Tripeptidyl-peptidase 2 (TPP2), Sus scrofa [A0A287AL38]

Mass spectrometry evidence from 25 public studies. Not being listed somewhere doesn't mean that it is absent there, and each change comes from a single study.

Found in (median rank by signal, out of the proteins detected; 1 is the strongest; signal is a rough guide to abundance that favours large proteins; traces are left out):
pancreatic ductal organoids [#1100 of 8300 (1 study)]
left ventricle [#860 of 5000 (1 study)]
peripheral blood mononuclear cells [#660 of 2800 (1 study)]
left atrium [#960 of 5200 (1 study)]
IPEC-J2 cells (Sus scrofa with Salmonella enterica) [#620 of 2100 (1 study)]
right atrium [#1000 of 5200 (1 study)]
skeletal muscle [#770 of 3000 (1 study)]
endometrium [#1000 of 5100 (1 study)]
right ventricle [#1100 of 5000 (1 study)]
proximal colon [#920 of 3500 (1 study)]
anterior pituitary cells [#1300 of 6400 (1 study)]
IPEC-J2 cells [#760 of 2000 (1 study)]
cerebral cortex [#1200 of 4600 (1 study)]
pancreas [#1500 of 6500 (2 studies, 1200 to 1700)]
lung upper lobe [#1100 of 2900 (1 study)]
liver [#1300 of 3700 (2 studies, 1200 to 1400)]
longissimus dorsi muscle [#1500 of 5100 (1 study)]
lung lower lobe [#1200 of 3200 (1 study)]
sperm [#910 of 1800 (1 study)]
lung [#1400 of 4200 (2 studies, 1000 to 1800)]
sperm [#910 of 1700 (1 study)]
heart [#1100 of 2400 (1 study)]
granulosa cells [#1500 of 4300 (1 study)]
cecum [#1400 of 3500 (1 study)]
caudate nucleus [#1800 of 5100 (1 study)]
jejunum [#1600 of 3500 (1 study)]
airway leukocytes [#1400 of 2400 (1 study)]
lung [#1900 of 4600 (1 study)]
heart left ventricle [#1700 of 3500 (1 study)]
ileum [#1600 of 3300 (1 study)]
stomach pylorus [#1700 of 3000 (1 study)]
distal colon [#1800 of 3200 (1 study)]
duodenum [#1900 of 3500 (1 study)]
kidney [#1900 of 3300 (1 study)]

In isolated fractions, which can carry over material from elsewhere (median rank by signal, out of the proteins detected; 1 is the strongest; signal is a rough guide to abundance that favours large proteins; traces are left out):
liver, microsomes [#380 of 1800 (1 study)]

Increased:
6 months vs 0 months old, large-body Lijiang pigs, in longissimus dorsi muscle of large-body Lijiang pigs: 1.7x (n=3)
6 months vs 0 months old, small-body Lijiang pigs, in longissimus dorsi muscle of small-body Lijiang pigs: 1.6x (n=3)